== ARHGAP10 (Rho GTPase activating protein 10) in Chlorocebus sabaeus ==

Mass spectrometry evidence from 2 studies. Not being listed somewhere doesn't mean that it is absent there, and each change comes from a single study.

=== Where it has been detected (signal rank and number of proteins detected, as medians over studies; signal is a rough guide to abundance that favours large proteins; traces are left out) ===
  Vero E6 cells (Chlorocebus sabaeus with Severe acute respiratory syndrome coronavirus 2) [#2600 of 6100 (1 study)]
  Vero E6 cells [#2900 of 6100 (1 study)]
  COS-7 cells [#4800 of 7900 (1 study)]